MYOT – myotilin in Equus caballus

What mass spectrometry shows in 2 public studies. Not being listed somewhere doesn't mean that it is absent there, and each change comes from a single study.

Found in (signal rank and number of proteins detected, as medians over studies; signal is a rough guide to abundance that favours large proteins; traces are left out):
  right atrium | no. 1100 of 4800 (1 study)
  right ventricle | no. 1100 of 4600 (1 study)
  left ventricle | no. 1200 of 4500 (1 study)
  left atrium | no. 1200 of 3500 (2 studies, 990 to 1400)